== nirD Assimilatory nitrite reductase small subunit in Pseudomonas aeruginosa [A0A0H2Z9F4] ==

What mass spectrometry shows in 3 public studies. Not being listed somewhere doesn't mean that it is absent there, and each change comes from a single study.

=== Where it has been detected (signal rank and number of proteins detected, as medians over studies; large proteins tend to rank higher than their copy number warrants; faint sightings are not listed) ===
cultured cells (Pseudomonas aeruginosa with Pseudomonas phage WCHPA-P1)  no. 2100 of 3400 (1 study)

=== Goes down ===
Pseudomonas aeruginosa cultured in LB medium to early stationary phase | oxaborole-resistant mutant 10 vs wild type | 1.9x (n=4)
Pseudomonas aeruginosa cultured in LB medium to early stationary phase | oxaborole-resistant mutant 11 vs wild type | 1.6x (n=4)
Pseudomonas aeruginosa UCBPP-PA14 cells in MOPS minimal medium | transition to carbon starvation (immediately after switch) vs 48 h nitrogen starvation | 2.9x (n=4)
Pseudomonas aeruginosa UCBPP-PA14 cells in MOPS minimal medium | 24 h carbon starvation (after nitrogen starvation) vs 48 h nitrogen starvation | 15x (n=4)
Pseudomonas aeruginosa UCBPP-PA14 cells in MOPS minimal medium | nutrient-replete growth vs 48 h nitrogen starvation | quantified only in Nitrogen starved (n=4)